## Anion exchange protein (slc4a4a), Danio rerio [A0A2R8QD45]

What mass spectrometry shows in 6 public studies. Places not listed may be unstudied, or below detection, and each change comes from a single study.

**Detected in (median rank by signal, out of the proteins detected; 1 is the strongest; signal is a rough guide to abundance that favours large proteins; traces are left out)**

  embryo  rank 430 of 7700 (1 study)
  medulla oblongata  rank 220 of 580 (1 study)
  tectum and habenula  rank 440 of 720 (1 study)
  gastrointestinal tract  rank 740 of 1700 (1 study)
  endothelial cells  rank 1100 of 2000 (1 study)
  eye  rank 1500 of 2700 (1 study)
  larval trunk  rank 2700 of 5700 (1 study)